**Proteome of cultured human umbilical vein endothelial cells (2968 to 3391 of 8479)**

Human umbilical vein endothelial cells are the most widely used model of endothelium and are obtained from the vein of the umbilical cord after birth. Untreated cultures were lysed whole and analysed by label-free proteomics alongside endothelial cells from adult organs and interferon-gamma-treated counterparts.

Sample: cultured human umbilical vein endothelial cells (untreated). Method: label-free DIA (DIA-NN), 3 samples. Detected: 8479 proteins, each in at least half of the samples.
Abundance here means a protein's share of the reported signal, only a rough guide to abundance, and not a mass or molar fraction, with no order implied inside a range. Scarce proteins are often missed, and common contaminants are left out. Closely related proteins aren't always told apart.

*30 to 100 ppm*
* AASS (Alpha-aminoadipic semialdehyde synthase, mitochondrial) [Q9UDR5]
* ACACA (Acetyl-CoA carboxylase 1) [Q13085]
* ACOT1 (Acyl-coenzyme A thioesterase 1) [Q86TX2]
* ADISSP (Adipose-secreted signaling protein) [Q9GZN8]
* AGFG1 (Arf-GAP domain and FG repeat-containing protein 1) [P52594]
* APOL3 (Apolipoprotein L3) [O95236]
* ARFGEF1 (Brefeldin A-inhibited guanine nucleotide-exchange protein 1) [Q9Y6D6]
* ATP6V0A1 (V-type proton ATPase 116 kDa subunit a 1) [Q93050]
* B4GALT1 (Beta-1,4-galactosyltransferase 1) [P15291]
* CDK9 (Cyclin-dependent kinase 9) [P50750]
* CFDP1 (Craniofacial development protein 1) [Q9UEE9]
* CHURC1 (Protein Churchill) [Q8WUH1]
* CLPX (ATP-dependent clpX-like chaperone, mitochondrial) [O76031]
* CPQ (Carboxypeptidase Q) [Q9Y646]
* CSNK1G2/CSNK1G1/CSNK1G3 (Casein kinase I isoform gamma-2) [P78368]
* CTSO (Cathepsin O) [P43234]
* CTTNBP2NL (CTTNBP2 N-terminal-like protein) [Q9P2B4]
* CUTC (Copper homeostasis protein cutC homolog) [Q9NTM9]
* DAG1 (Dystroglycan 1) [Q14118]
* DAPK3 (Death-associated protein kinase 3) [O43293]
* DARS2 (Aspartate--tRNA ligase, mitochondrial) [Q6PI48]
* DCAF8 (DDB1- and CUL4-associated factor 8) [Q5TAQ9]
* DCHS1 (Protocadherin-16) [Q96JQ0]
* DDX56 (Probable ATP-dependent RNA helicase DDX56) [Q9NY93]
* DHRS1 (Dehydrogenase/reductase SDR family member 1) [Q96LJ7]
* DIS3L2 (DIS3-like exonuclease 2) [Q8IYB7]
* DNAJC11 (DnaJ homolog subfamily C member 11) [Q9NVH1]
* DNAJC2 (DnaJ homolog subfamily C member 2) [Q99543]
* DUSP12 (Dual specificity protein phosphatase 12) [Q9UNI6]
* ECHDC1 (Ethylmalonyl-CoA decarboxylase) [Q9NTX5]
* ELMO2 (Engulfment and cell motility protein 2) [Q96JJ3]
* EMC3 (ER membrane protein complex subunit 3) [Q9P0I2]
* ENDOG (Endonuclease G, mitochondrial) [Q14249]
* EXOC1 (Exocyst complex component 1) [Q9NV70]
* EXOSC10 (Exosome complex component 10) [Q01780]
* FAM120B (Constitutive coactivator of peroxisome proliferator-activated receptor gamma) [Q96EK7]
* FKBP11 (Peptidyl-prolyl cis-trans isomerase FKBP11) [Q9NYL4]
* FKBP7 (Peptidyl-prolyl cis-trans isomerase FKBP7) [Q9Y680]
* FOXK1 (Forkhead box protein K1) [P85037]
* FOXO1 (Forkhead box protein O1) [Q12778]
* FRG1 (Protein FRG1) [Q14331]
* FTO (Alpha-ketoglutarate-dependent dioxygenase FTO) [Q9C0B1]
* GEMIN5 (Gem-associated protein 5) [Q8TEQ6]
* GLMP (Glycosylated lysosomal membrane protein) [Q8WWB7]
* GRAMD1C (Protein Aster-C) [Q8IYS0]
* HCCS (Holocytochrome c-type synthase) [P53701]
* HDHD2 (Haloacid dehalogenase-like hydrolase domain-containing protein 2) [Q9H0R4]
* HOOK3 (Protein Hook homolog 3) [Q86VS8]
* HSBP1 (Heat shock factor-binding protein 1) [O75506]
* HSPA14 (Heat shock 70 kDa protein 14) [Q0VDF9]
* HYI (Putative hydroxypyruvate isomerase) [Q5T013]
* IDUA (Alpha-L-iduronidase) [P35475]
* IFIT5 (Interferon-induced protein with tetratricopeptide repeats 5) [Q13325]
* IGFBP2 (Insulin-like growth factor-binding protein 2) [P18065]
* ITM2B (Integral membrane protein 2B) [Q9Y287]
* ITPRID2 (Protein ITPRID2) [P28290]
* KHDRBS3 (KH domain-containing, RNA-binding, signal transduction-associated protein 3) [O75525]
* KIF13B (Kinesin-like protein KIF13B) [Q9NQT8]
* L3HYPDH (Trans-3-hydroxy-L-proline dehydratase) [Q96EM0]
* LGALS8 (Galectin-8) [O00214]
* LIMK1 (LIM domain kinase 1) [P53667]
* LMF2 (Lipase maturation factor 2) [Q9BU23]
* LRRC8C (Volume-regulated anion channel subunit LRRC8C) [Q8TDW0]
* MAN2B2 (Epididymis-specific alpha-mannosidase) [Q9Y2E5]
* MAN2C1 (Alpha-mannosidase 2C1) [Q9NTJ4]
* MGAT1 (Alpha-1,3-mannosyl-glycoprotein 2-beta-N-acetylglucosaminyltransferase) [P26572]
* MKRN2 (E3 ubiquitin-protein ligase makorin-2) [Q9H000]
* MPRIP (Myosin phosphatase Rho-interacting protein) [Q6WCQ1]
* MRC2 (C-type mannose receptor 2) [Q9UBG0]
* MRPS18B (Small ribosomal subunit protein mS40) [Q9Y676]
* MSI2 (RNA-binding protein Musashi homolog 2) [Q96DH6]
* MTCH1 (Mitochondrial carrier homolog 1) [Q9NZJ7]
* MYCBP2 (E3 ubiquitin-protein ligase MYCBP2) [O75592]
* NBAS (NBAS subunit of NRZ tethering complex) [A2RRP1]
* NELFE (Negative elongation factor E) [P18615]
* NIPSNAP3A (Protein NipSnap homolog 3A) [Q9UFN0]
* NUDCD2 (NudC domain-containing protein 2) [Q8WVJ2]
* NUP37 (Nucleoporin Nup37) [Q8NFH4]
* OAS1 (2'-5'-oligoadenylate synthase 1) [P00973]
* OGA (Protein O-GlcNAcase) [O60502]
* PARN (Poly(A)-specific ribonuclease PARN) [O95453]
* PARVB (Beta-parvin) [Q9HBI1]
* PDS5B (Sister chromatid cohesion protein PDS5 homolog B) [Q9NTI5]
* PKLR (Pyruvate kinase PKLR) [P30613]
* PKN2 (Serine/threonine-protein kinase N2) [Q16513]
* PLVAP (Plasmalemma vesicle-associated protein) [Q9BX97]
* POLR1G (DNA-directed RNA polymerase I subunit RPA34) [O15446]
* PPP2CA (Serine/threonine-protein phosphatase 2A catalytic subunit alpha isoform) [P67775]
* PPP2R5E (Serine/threonine-protein phosphatase 2A 56 kDa regulatory subunit epsilon isoform) [Q16537]
* PTGES2 (Prostaglandin E synthase 2) [Q9H7Z7]
* RAB3GAP1 (Rab3 GTPase-activating protein catalytic subunit) [Q15042]
* RAB4A (Ras-related protein Rab-4A) [P20338]
* RAD50 (DNA repair protein RAD50) [Q92878]
* RAPH1 (Ras-associated and pleckstrin homology domains-containing protein 1) [Q70E73]
* RBM42 (RNA-binding protein 42) [Q9BTD8]
* RETSAT (All-trans-retinol 13,14-reductase) [Q6NUM9]
* RFC5 (Replication factor C subunit 5) [P40937]
* RNF126 (E3 ubiquitin-protein ligase RNF126) [Q9BV68]
* RNF168 (E3 ubiquitin-protein ligase RNF168) [Q8IYW5]
* RNF31 (E3 ubiquitin-protein ligase RNF31) [Q96EP0]
* ROMO1 (Reactive oxygen species modulator 1) [P60602]
* RRAGA (Ras-related GTP-binding protein A) [Q7L523]
* RRP36 (Ribosomal RNA processing protein 36 homolog) [Q96EU6]
* SAP30BP (SAP30-binding protein) [Q9UHR5]
* SDAD1 (Protein SDA1 homolog) [Q9NVU7]
* SEH1L (Nucleoporin SEH1) [Q96EE3]
* SMARCC1 (SWI/SNF complex subunit SMARCC1) [Q92922]
* SMPD4 (Sphingomyelin phosphodiesterase 4) [Q9NXE4]
* SNAPIN (SNARE-associated protein Snapin) [O95295]
* SPECC1L (Cytospin-A) [Q69YQ0]
* SRGAP2 (SLIT-ROBO Rho GTPase-activating protein 2) [O75044]
* STAM (Signal transducing adapter molecule 1) [Q92783]
* STX5 (Syntaxin-5) [Q13190]
* STX8 (Syntaxin-8) [Q9UNK0]
* SULT1A1 (Sulfotransferase 1A1) [P50225]
* TACC1 (Transforming acidic coiled-coil-containing protein 1) [O75410]
* TBL1XR1 (F-box-like/WD repeat-containing protein TBL1XR1) [Q9BZK7]
* TCEAL4 (Transcription elongation factor A protein-like 4) [Q96EI5]
* TEX10 (Testis-expressed protein 10) [Q9NXF1]
* TIMM22 (Mitochondrial import inner membrane translocase subunit Tim22) [Q9Y584]
* TIMM44 (Mitochondrial import inner membrane translocase subunit TIM44) [O43615]
* TM7SF3 (Transmembrane 7 superfamily member 3) [Q9NS93]
* TMBIM6 (Bax inhibitor 1) [P55061]
* TNFRSF10B (Tumor necrosis factor receptor superfamily member 10B) [O14763]
* TUBGCP2 (Gamma-tubulin complex component 2) [Q9BSJ2]
* UBE2D2 (Ubiquitin-conjugating enzyme E2 D2) [P62837]
* UTP14A (U3 small nucleolar RNA-associated protein 14 homolog A) [Q9BVJ6]
* UTP20 (Small subunit processome component 20 homolog) [O75691]
* UTP4 (U3 small nucleolar RNA-associated protein 4 homolog) [Q969X6]
* VPS16 (Vacuolar protein sorting-associated protein 16 homolog) [Q9H269]
* VPS33A (Vacuolar protein sorting-associated protein 33A) [Q96AX1]
* VPS37A (Vacuolar protein sorting-associated protein 37A) [Q8NEZ2]
* VPS51 (Vacuolar protein sorting-associated protein 51 homolog) [Q9UID3]
* WASH6P (WAS protein family homolog 6) [Q9NQA3]
* WASHC4 (WASH complex subunit 4) [Q2M389]
* WDR33 (pre-mRNA 3' end processing protein WDR33) [Q9C0J8]
* WLS (Protein wntless homolog) [Q5T9L3]
* ZC3H14 (Zinc finger CCCH domain-containing protein 14) [Q6PJT7]

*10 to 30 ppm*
* AARSD1 (Alanyl-tRNA editing protein Aarsd1) [Q9BTE6]
* ABHD12 (Lysophosphatidylserine lipase ABHD12) [Q8N2K0]
* ACADSB (Short/branched chain specific acyl-CoA dehydrogenase, mitochondrial) [P45954]
* ACSS2 (Acetyl-coenzyme A synthetase, cytoplasmic) [Q9NR19]
* ACVRL1 (Activin receptor type-1-like) [P37023]
* ADAM9 (Disintegrin and metalloproteinase domain-containing protein 9) [Q13443]
* ADNP (Activity-dependent neuroprotector homeobox protein) [Q9H2P0]
* ADO (2-aminoethanethiol dioxygenase) [Q96SZ5]
* AGPAT5 (1-acyl-sn-glycerol-3-phosphate acyltransferase epsilon) [Q9NUQ2]
* AHCYL2 (Adenosylhomocysteinase 3) [Q96HN2]
* AK4 (Adenylate kinase 4, mitochondrial) [P27144]
* AK9 (Adenylate kinase 9) [Q5TCS8]
* AKAP8L (A-kinase anchor protein 8-like) [Q9ULX6]
* AKAP9 (A-kinase anchor protein 9) [Q99996]
* ALAD (Delta-aminolevulinic acid dehydratase) [P13716]
* ALCAM (CD166 antigen) [Q13740]
* APIP (Methylthioribulose-1-phosphate dehydratase) [Q96GX9]
* APOOL (MICOS complex subunit MIC27) [Q6UXV4]
* AQP1 (Aquaporin-1) [P29972]
* AQR (RNA helicase aquarius) [O60306]
* ARAP1 (Arf-GAP with Rho-GAP domain, ANK repeat and PH domain-containing protein 1) [Q96P48]
* ARHGEF6 (Rho guanine nucleotide exchange factor 6) [Q15052]
* ARMC10 (Armadillo repeat-containing protein 10) [Q8N2F6]
* ASAP2 (Arf-GAP with SH3 domain, ANK repeat and PH domain-containing protein 2) [O43150]
* ASCC2 (Activating signal cointegrator 1 complex subunit 2) [Q9H1I8]
* ASH2L (Set1/Ash2 histone methyltransferase complex subunit ASH2) [Q9UBL3]
* ASRGL1 (Isoaspartyl peptidase/L-asparaginase) [Q7L266]
* ATP2B1 (Plasma membrane calcium-transporting ATPase 1) [P20020]
* BABAM1 (BRISC and BRCA1-A complex member 1) [Q9NWV8]
* BCAP29 (B-cell receptor-associated protein 29) [Q9UHQ4]
* BET1 (BET1 homolog) [O15155]
* BIN3 (Bridging integrator 3) [Q9NQY0]
* BLOC1S2 (Biogenesis of lysosome-related organelles complex 1 subunit 2) [Q6QNY1]
* BLOC1S3 (Biogenesis of lysosome-related organelles complex 1 subunit 3) [Q6QNY0]
* BRCC3 (Lys-63-specific deubiquitinase BRCC36) [P46736]
* BROX (BRO1 domain-containing protein BROX) [Q5VW32]
* CACNA2D1 (Voltage-dependent calcium channel subunit alpha-2/delta-1) [P54289]
* CBLB (E3 ubiquitin-protein ligase CBL-B) [Q13191]
* CD2BP2 (CD2 antigen cytoplasmic tail-binding protein 2) [O95400]
* CD46 (Membrane cofactor protein) [P15529]
* CDC27 (Cell division cycle protein 27 homolog) [P30260]
* CDK2 (Cyclin-dependent kinase 2) [P24941]
* CDK5 (Cyclin-dependent kinase 5) [Q00535]
* CGGBP1 (CGG triplet repeat-binding protein 1) [Q9UFW8]
* CHAMP1 (Chromosome alignment-maintaining phosphoprotein 1) [Q96JM3]
* CHD1L (Chromodomain-helicase-DNA-binding protein 1-like) [Q86WJ1]
* CHD2 (Chromodomain-helicase-DNA-binding protein 2) [O14647]
* CHP1 (Calcineurin B homologous protein 1) [Q99653]
* CLUH (Clustered mitochondria protein homolog) [O75153]
* CMC1 (COX assembly mitochondrial protein homolog) [Q7Z7K0]
* CMTM3 (CKLF-like MARVEL transmembrane domain-containing protein 3) [Q96MX0]
* CNOT9 (CCR4-NOT transcription complex subunit 9) [Q92600]
* CNPY3 (Protein canopy homolog 3) [Q9BT09]
* COA4 (Cytochrome c oxidase assembly factor 4 homolog, mitochondrial) [Q9NYJ1]
* COASY (Bifunctional coenzyme A synthase) [Q13057]
* COG2 (Conserved oligomeric Golgi complex subunit 2) [Q14746]
* COG7 (Conserved oligomeric Golgi complex subunit 7) [P83436]
* COMMD3 (COMM domain-containing protein 3) [Q9UBI1]
* COMMD5 (COMM domain-containing protein 5) [Q9GZQ3]
* COMMD8 (COMM domain-containing protein 8) [Q9NX08]
* CORO2B (Coronin-2B) [Q9UQ03]
* COX7A2L (Cytochrome c oxidase subunit 7A2-like, mitochondrial) [O14548]
* CRBN (Protein cereblon) [Q96SW2]
* CREB1 (Cyclic AMP-responsive element-binding protein 1) [P16220]
* CST3 (Cystatin-C) [P01034]
* CTHRC1 (Collagen triple helix repeat-containing protein 1) [Q96CG8]
* CTIF (CBP80/20-dependent translation initiation factor) [O43310]
* DCAF7 (DDB1- and CUL4-associated factor 7) [P61962]
* DDRGK1 (DDRGK domain-containing protein 1) [Q96HY6]
* DDX50 (ATP-dependent RNA helicase DDX50) [Q9BQ39]
* DHCR24 (Delta(24)-sterol reductase) [Q15392]
* DIMT1 (Dimethyladenosine transferase) [Q9UNQ2]
* DIP2A (Disco-interacting protein 2 homolog A) [Q14689]
* DNAH9 (Dynein axonemal heavy chain 9) [Q9NYC9]
* DNAJB6 (DnaJ homolog subfamily B member 6) [O75190]
* DNAJC1 (DnaJ homolog subfamily C member 1) [Q96KC8]
* DNAJC19 (Mitochondrial import inner membrane translocase subunit TIM14) [Q96DA6]
* DNMBP (Dynamin-binding protein) [Q6XZF7]
* DPF2 (Zinc finger protein ubi-d4) [Q92785]
* DPM3 (Dolichol-phosphate mannosyltransferase subunit 3) [Q9P2X0]
* DST (Dystonin) [Q03001]
* EFNA1 (Ephrin-A1) [P20827]
* EIF2D (Eukaryotic translation initiation factor 2D) [P41214]
* EIF4G3 (Eukaryotic translation initiation factor 4 gamma 3) [O43432]
* EMC2 (ER membrane protein complex subunit 2) [Q15006]
* EML1 (Echinoderm microtubule-associated protein-like 1) [O00423]
* EPB41L1 (Band 4.1-like protein 1) [Q9H4G0]
* ERMP1 (Endoplasmic reticulum metallopeptidase 1) [Q7Z2K6]
* EXOC6B (Exocyst complex component 6B) [Q9Y2D4]
* EXOSC7 (Exosome complex component RRP42) [Q15024]
* FADS2 (Acyl-CoA 6-desaturase) [O95864]
* FAF1 (FAS-associated factor 1) [Q9UNN5]
* FAM171A2 (Protein FAM171A2) [A8MVW0]
* FBXO7 (F-box only protein 7) [Q9Y3I1]
* FHL1 (Four and a half LIM domains protein 1) [Q13642]
* FLYWCH2 (FLYWCH family member 2) [Q96CP2]
* FSTL1 (Follistatin-related protein 1) [Q12841]
* FUCA2 (Plasma alpha-L-fucosidase) [Q9BTY2]
* FXR2 (RNA-binding protein FXR2) [P51116]
* FYTTD1 (UAP56-interacting factor) [Q96QD9]
* GABARAPL2 (Gamma-aminobutyric acid receptor-associated protein-like 2) [P60520]
* GABPA (GA-binding protein alpha chain) [Q06546]
* GALM (Galactose mutarotase) [Q96C23]
* GALNT7 (N-acetylgalactosaminyltransferase 7) [Q86SF2]
* GBP1 (Guanylate-binding protein 1) [P32455]
* GHITM (Growth hormone-inducible transmembrane protein) [Q9H3K2]
* GID8 (Glucose-induced degradation protein 8 homolog) [Q9NWU2]
* GOSR2 (Golgi SNAP receptor complex member 2) [O14653]
* GPD1L (Glycerol-3-phosphate dehydrogenase 1-like protein) [Q8N335]
* GSK3A (Glycogen synthase kinase-3 alpha) [P49840]
* GTF2F2 (General transcription factor IIF subunit 2) [P13984]
* GTF3C5 (General transcription factor 3C polypeptide 5) [Q9Y5Q8]
* HARS2 (Histidine--tRNA ligase, mitochondrial) [P49590]
* HIKESHI (Protein Hikeshi) [Q53FT3]
* HLA-DPB1 (HLA class II histocompatibility antigen, DP beta 1 chain) [P04440]
* HSD17B11 (Estradiol 17-beta-dehydrogenase 11) [Q8NBQ5]
* HSD17B8 ((3R)-3-hydroxyacyl-CoA dehydrogenase) [Q92506]
* HSDL1 (Inactive hydroxysteroid dehydrogenase-like protein 1) [Q3SXM5]
* HSDL2 (Hydroxysteroid dehydrogenase-like protein 2) [Q6YN16]
* HYPK (Huntingtin-interacting protein K) [Q9NX55]
* IDH3B (Isocitrate dehydrogenase [NAD] subunit beta, mitochondrial) [O43837]
* IDI1 (Isopentenyl-diphosphate Delta-isomerase 1) [Q13907]
* INTS5 (Integrator complex subunit 5) [Q6P9B9]
* ISG15 (Ubiquitin-like protein ISG15) [P05161]
* KGD4 (Alpha-ketoglutarate dehydrogenase component 4) [P82909]
* KIAA2013 (Uncharacterized protein KIAA2013) [Q8IYS2]
* KLHL9/KLHL13 (Kelch-like protein 9) [Q9P2J3]
* LAMA5 (Laminin subunit alpha-5) [O15230]
* LAMB2 (Laminin subunit beta-2) [P55268]
* LANCL2 (LanC-like protein 2) [Q9NS86]
* LARP4B (La-related protein 4B) [Q92615]
* LRBA (Lipopolysaccharide-responsive and beige-like anchor protein) [P50851]
* LRCH1 (Leucine-rich repeat and calponin homology domain-containing protein 1) [Q9Y2L9]
* LRRFIP1 (Leucine-rich repeat flightless-interacting protein 1) [Q32MZ4]
* LSG1 (Large subunit GTPase 1 homolog) [Q9H089]
* LSM5 (U6 snRNA-associated Sm-like protein LSm5) [Q9Y4Y9]
* MAGI1 (Membrane-associated guanylate kinase, WW and PDZ domain-containing protein 1) [Q96QZ7]
* MANSC1 (MANSC domain-containing protein 1) [Q9H8J5]
* MAP2K3 (Dual specificity mitogen-activated protein kinase kinase 3) [P46734]
* MAPK8 (Mitogen-activated protein kinase 8) [P45983]
* MAPK9 (Mitogen-activated protein kinase 9) [P45984]
* MARCHF5 (E3 ubiquitin-protein ligase MARCHF5) [Q9NX47]
* MBD2 (Methyl-CpG-binding domain protein 2) [Q9UBB5]
* MED15 (Mediator of RNA polymerase II transcription subunit 15) [Q96RN5]
* MEPCE (7SK snRNA methylphosphate capping enzyme) [Q7L2J0]
* MFN2 (Mitofusin-2) [O95140]
* MIDEAS (Mitotic deacetylase-associated SANT domain protein) [Q6PJG2]
* MPG (DNA-3-methyladenine glycosylase) [P29372]
* MPI (Mannose-6-phosphate isomerase) [P34949]
* MPZL1 (Myelin protein zero-like protein 1) [O95297]
* MRE11 (Double-strand break repair protein MRE11) [P49959]
* MROH1 (Maestro heat-like repeat-containing protein family member 1) [Q8NDA8]
* MRPL18 (Large ribosomal subunit protein uL18m) [Q9H0U6]
* MRPL24 (Large ribosomal subunit protein uL24m) [Q96A35]
* MRPL28 (Large ribosomal subunit protein bL28m) [Q13084]
* MRPL44 (Large ribosomal subunit protein mL44) [Q9H9J2]
* MRPS15 (Small ribosomal subunit protein uS15m) [P82914]
* MRPS27 (Small ribosomal subunit protein mS27) [Q92552]
* MRPS33 (Small ribosomal subunit protein mS33) [Q9Y291]
* MRRF (Ribosome-recycling factor, mitochondrial) [Q96E11]
* NAA25 (N-alpha-acetyltransferase 25, NatB auxiliary subunit) [Q14CX7]
* NAT14 (Probable N-acetyltransferase 14) [Q8WUY8]
* NBDY (Negative regulator of P-body association) [A0A0U1RRE5]
* NCAPG (Condensin complex subunit 3) [Q9BPX3]
* NCK2 (Cytoplasmic protein NCK2) [O43639]
* NCOA6 (Nuclear receptor coactivator 6) [Q14686]
* NDUFA11 (NADH dehydrogenase [ubiquinone] 1 alpha subcomplex subunit 11) [Q86Y39]
* NDUFAF4 (NADH dehydrogenase [ubiquinone] 1 alpha subcomplex assembly factor 4) [Q9P032]
* NDUFB5 (NADH dehydrogenase [ubiquinone] 1 beta subcomplex subunit 5, mitochondrial) [O43674]
* NELFB (Negative elongation factor B) [Q8WX92]
* NFIC (Nuclear factor 1 C-type) [P08651]
* NFYC (Nuclear transcription factor Y subunit gamma) [Q13952]
* NHERF1 (Na(+)/H(+) exchange regulatory cofactor NHE-RF1) [O14745]
* NMD3 (60S ribosomal export protein NMD3) [Q96D46]
* NMRAL1 (NmrA-like family domain-containing protein 1) [Q9HBL8]
* NOC3L (Nucleolar complex protein 3 homolog) [Q8WTT2]
* NOL6 (Nucleolar protein 6) [Q9H6R4]
* NOTCH1 (Neurogenic locus notch homolog protein 1) [P46531]
* NR2F2 (COUP transcription factor 2) [P24468]
* NRM (Nurim) [Q8IXM6]
* NUDCD3 (NudC domain-containing protein 3) [Q8IVD9]
* NUFIP2 (FMR1-interacting protein NUFIP2) [Q7Z417]
* PACS1 (Phosphofurin acidic cluster sorting protein 1) [Q6VY07]
* PAF1 (RNA polymerase II-associated factor 1 homolog) [Q8N7H5]
* PAXX (Protein PAXX) [Q9BUH6]
* PCDH12 (Protocadherin-12) [Q9NPG4]
* PCK2 (Phosphoenolpyruvate carboxykinase [GTP], mitochondrial) [Q16822]
* PCYT2 (Ethanolamine-phosphate cytidylyltransferase) [Q99447]
* PDCL (Phosducin-like protein) [Q13371]
* PDGFB (Platelet-derived growth factor subunit B) [P01127]
* PHF6 (PHD finger protein 6) [Q8IWS0]
* PIEZO1 (Piezo-type mechanosensitive ion channel component 1) [Q92508]
* PLCG2 (1-phosphatidylinositol 4,5-bisphosphate phosphodiesterase gamma-2) [P16885]
* PLSCR3 (Phospholipid scramblase 3) [Q9NRY6]
* POGLUT2 (Protein O-glucosyltransferase 2) [Q6UW63]
* POGLUT3 (Protein O-glucosyltransferase 3) [Q7Z4H8]
* POLDIP2 (Polymerase delta-interacting protein 2) [Q9Y2S7]
* POLR1C (DNA-directed RNA polymerases I and III subunit RPAC1) [O15160]
* POLR1D (DNA-directed RNA polymerases I and III subunit RPAC2) [P0DPB6]
* POLR2G (DNA-directed RNA polymerase II subunit RPB7) [P62487]
* PPL (Periplakin) [O60437]
* PPP1R12C (Protein phosphatase 1 regulatory subunit 12C) [Q9BZL4]
* PPT2 (Lysosomal thioesterase PPT2) [Q9UMR5]
* PREX1 (Phosphatidylinositol 3,4,5-trisphosphate-dependent Rac exchanger 1 protein) [Q8TCU6]
* PSMG2 (Proteasome assembly chaperone 2) [Q969U7]
* PTDSS2 (Phosphatidylserine synthase 2) [Q9BVG9]
* PTPRF (Receptor-type tyrosine-protein phosphatase F) [P10586]
* PUM3 (Pumilio homolog 3) [Q15397]
* QRICH1 (Transcriptional regulator QRICH1) [Q2TAL8]
* RABEP2 (Rab GTPase-binding effector protein 2) [Q9H5N1]
* RBM15 (RNA-binding protein 15) [Q96T37]
* RBM26 (RNA-binding protein 26) [Q5T8P6]
* RBM5 (RNA-binding protein 5) [P52756]
* RHOT1 (Mitochondrial Rho GTPase 1) [Q8IXI2]
* RIPOR1 (Rho family-interacting cell polarization regulator 1) [Q6ZS17]
* ROCK1 (Rho-associated protein kinase 1) [Q13464]
* RRAS2 (Ras-related protein R-Ras2) [P62070]
* RRM2B (Ribonucleoside-diphosphate reductase subunit M2 B) [Q7LG56]
* RRP1B (Ribosomal RNA processing protein 1 homolog B) [Q14684]
* S1PR1 (Sphingosine 1-phosphate receptor 1) [P21453]
* SAAL1 (Protein SAAL1) [Q96ER3]
* SCARF1 (Scavenger receptor class F member 1) [Q14162]
* SCRIB (Protein scribble homolog) [Q14160]
* SEL1L (Protein sel-1 homolog 1) [Q9UBV2]
* SEPTIN4 (Septin-4) [O43236]
* SETD3 (Actin-histidine N-methyltransferase) [Q86TU7]
* SH3D19 (SH3 domain-containing protein 19) [Q5HYK7]
* SIDT2 (SID1 transmembrane family member 2) [Q8NBJ9]
* SIGMAR1 (Sigma non-opioid intracellular receptor 1) [Q99720]
* SLAIN2 (SLAIN motif-containing protein 2) [Q9P270]
* SLC12A2 (Solute carrier family 12 member 2) [P55011]
* SLC52A2 (Solute carrier family 52, riboflavin transporter, member 2) [Q9HAB3]
* SLTM (SAFB-like transcription modulator) [Q9NWH9]
* SMARCE1 (SWI/SNF-related matrix-associated actin-dependent regulator of chromatin subfamily E member 1) [Q969G3]
* SNAP29 (Synaptosomal-associated protein 29) [O95721]
* SNX17 (Sorting nexin-17) [Q15036]
* SPG11 (Spatacsin) [Q96JI7]
* SPG21 (Maspardin) [Q9NZD8]
* SPTBN2 (Spectrin beta chain, non-erythrocytic 2) [O15020]
* SRC (Proto-oncogene tyrosine-protein kinase Src) [P12931]
* SREK1 (Splicing regulatory glutamine/lysine-rich protein 1) [Q8WXA9]
* SRPK2 (SRSF protein kinase 2) [P78362]
* SSU72 (RNA polymerase II subunit A C-terminal domain phosphatase SSU72) [Q9NP77]
* STAG2 (Cohesin subunit SA-2) [Q8N3U4]
* STAT6 (Signal transducer and activator of transcription 6) [P42226]
* STUB1 (E3 ubiquitin-protein ligase CHIP) [Q9UNE7]
* STXBP1 (Syntaxin-binding protein 1) [P61764]
* SUPT5H (Transcription elongation factor SPT5) [O00267]
* TAMM41 (Phosphatidate cytidylyltransferase, mitochondrial) [Q96BW9]
* TBCE (Tubulin-specific chaperone E) [Q15813]
* TCF12 (Transcription factor 12) [Q99081]
* TEX264 (Testis-expressed protein 264) [Q9Y6I9]
* TGFB1 (Transforming growth factor beta-1 proprotein) [P01137]
* TLE5 (TLE family member 5) [Q08117]
* TMBIM1 (Protein lifeguard 3) [Q969X1]
* TMEM106B (Transmembrane protein 106B) [Q9NUM4]
* TMEM126A (Transmembrane protein 126A) [Q9H061]
* TMT1A (Thiol S-methyltransferase TMT1A) [Q9H8H3]
* TOM1 (Target of Myb1 membrane trafficking protein) [O60784]
* TOR1A (Torsin-1A) [O14656]
* TRAPPC4 (Trafficking protein particle complex subunit 4) [Q9Y296]
* TRAPPC5 (Trafficking protein particle complex subunit 5) [Q8IUR0]
* TRIM33 (E3 ubiquitin-protein ligase TRIM33) [Q9UPN9]
* TSC22D4 (TSC22 domain family protein 4) [Q9Y3Q8]
* TSPAN9 (Tetraspanin-9) [O75954]
* TSR1 (Pre-rRNA-processing protein TSR1 homolog) [Q2NL82]
* TXN2 (Thioredoxin, mitochondrial) [Q99757]
* UBAP2 (Ubiquitin-associated protein 2) [Q5T6F2]
* UBD (Ubiquitin D) [O15205]
* UBE2G1 (Ubiquitin-conjugating enzyme E2 G1) [P62253]
* UBE4A (Ubiquitin conjugation factor E4 A) [Q14139]
* UBQLN4 (Ubiquilin-4) [Q9NRR5]
* UCKL1 (Uridine-cytidine kinase-like 1) [Q9NWZ5]
* UQCR10 (Cytochrome b-c1 complex subunit 9) [Q9UDW1]
* USP24 (Ubiquitin carboxyl-terminal hydrolase 24) [Q9UPU5]
* USP48 (Ubiquitin carboxyl-terminal hydrolase 48) [Q86UV5]
* USP8 (Ubiquitin carboxyl-terminal hydrolase 8) [P40818]
* VMP1 (Vacuole membrane protein 1) [Q96GC9]
* WDR48 (WD repeat-containing protein 48) [Q8TAF3]
* WDR75 (WD repeat-containing protein 75) [Q8IWA0]
* YIF1A (Protein YIF1A) [O95070]
* YIF1B (Protein YIF1B) [Q5BJH7]
* YTHDF3 (YTH domain-containing family protein 3) [Q7Z739]
* YY1 (Transcriptional repressor protein YY1) [P25490]
* ZCCHC3 (Zinc finger CCHC domain-containing protein 3) [Q9NUD5]
* ZMIZ2/ZMIZ1 (Zinc finger MIZ domain-containing protein 2) [Q8NF64]